# Sus scrofa EZR, Ezrin [F1SB42]

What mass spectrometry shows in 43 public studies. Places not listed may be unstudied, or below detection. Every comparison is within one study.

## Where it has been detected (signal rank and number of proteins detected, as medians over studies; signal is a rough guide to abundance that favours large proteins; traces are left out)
* IPEC-J2 cells (Sus scrofa with Salmonella enterica)  rank 14 of 2100 (1 study)
* IPEC-J2 cells  rank 18 of 2000 (1 study)
* stomach fundus  rank 33 of 2400 (1 study)
* pancreatic ductal organoids  rank 93 of 8300 (1 study)
* glomerulus  rank 52 of 1400 (1 study)
* stomach pylorus  rank 82 of 3000 (1 study)
* anterior pituitary cells  rank 130 of 6400 (1 study)
* ileum  rank 100 of 3300 (1 study)
* cecum  rank 110 of 3500 (1 study)
* lung  rank 100 of 2800 (2 studies, 59 to 150)
* kidney  rank 120 of 3300 (1 study)
* endometrium  rank 150 of 5100 (1 study)
* jejunum  rank 77 of 1300 (1 study)
* jejunum  rank 130 of 3500 (1 study)
* jejunum (Sus scrofa domesticus with Porcine epidemic diarrhea virus)  rank 79 of 1300 (1 study)
* distal colon  rank 130 of 3200 (1 study)
* proximal colon  rank 140 of 3500 (1 study)
* duodenum  rank 150 of 3500 (1 study)
* lung lower lobe  rank 190 of 3200 (1 study)
* lung  rank 220 of 4200 (2 studies, 180 to 270)
* peripheral blood mononuclear cells  rank 190 of 2800 (1 study)
* lung upper lobe  rank 200 of 2900 (1 study)
* airway leukocytes  rank 190 of 2400 (1 study)
* small intestine submucosa  rank 160 of 1300 (1 study)
* left ventricle  rank 320 of 5000 (1 study)
* right ventricle  rank 340 of 5000 (1 study)
* left atrium  rank 360 of 5200 (1 study)
* right atrium  rank 380 of 5200 (1 study)
* bladder urothelium  rank 120 of 490 (1 study)
* heart  rank 210 of 1400 (1 study)
* pancreas  rank 530 of 6500 (2 studies, 520 to 540)
* granulosa cells  rank 440 of 3700 (2 studies, 230 to 640)
* vocal fold  rank 310 of 1600 (1 study)
* artery  rank 410 of 2100 (1 study)
* longissimus dorsi muscle  rank 650 of 5100 (1 study)
* breast  rank 520 of 2200 (1 study)
* heart left ventricle  rank 640 of 2400 (2 studies, 370 to 920)
* caudate nucleus  rank 960 of 5100 (1 study)
* liver  rank 1100 of 5600 (1 study)
* sperm  rank 630 of 1800 (1 study)
* cerebral cortex  rank 1000 of 4600 (1 study)
* blood plasma  rank 520 of 1000 (1 study)
* heart  rank 810 of 2400 (1 study)
* pituitary gland  rank 2900 of 6400 (1 study)

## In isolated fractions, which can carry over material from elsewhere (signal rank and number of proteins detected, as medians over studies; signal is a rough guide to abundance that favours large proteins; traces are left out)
* seminal plasma, extracellular vesicles  rank 8 of 1500 (4 studies, 5 to 27)
* gastric parietal cells, stimulation-associated vesicles  rank 16 of 2400 (1 study)
* gastric parietal cells, tubulovesicles  rank 19 of 2400 (1 study)
* milk, extracellular vesicles  rank 16 of 280 (1 study)
* oviductal fluid, extracellular vesicles  rank 19 of 180 (1 study)
* stomach, decellularized extracellular matrix  rank 130 of 660 (1 study)
* kidney, cytosol  rank 200 of 1600 (1 study)
* liver, microsomes  rank 230 of 1600 (1 study)
* artery, decellularized extracellular matrix  rank 670 of 2400 (1 study)

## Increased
* Duchenne muscular dystrophy model (DMD exon 52 deletion) vs wild type [skeletal muscle (tibialis cranialis) of 3.5-month-old pigs]: 4.5x (n=3)

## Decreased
* 6 months vs 0 months old, large-body Lijiang pigs [longissimus dorsi muscle of large-body Lijiang pigs]: 2.2x (n=3)